## TG 20:5_18:2_16:0

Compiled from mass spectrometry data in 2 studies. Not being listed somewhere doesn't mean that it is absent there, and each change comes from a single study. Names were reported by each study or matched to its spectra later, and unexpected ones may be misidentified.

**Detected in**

- blood plasma (Homo sapiens) — 1 study
- lung (Mus musculus) — 1 study
- lung (Mus musculus with Mycobacterium tuberculosis) — 1 study

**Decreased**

- 12 weeks after Mycobacterium tuberculosis infection vs uninfected — lung of adult female BALB/c mice — 1.7× (n=5)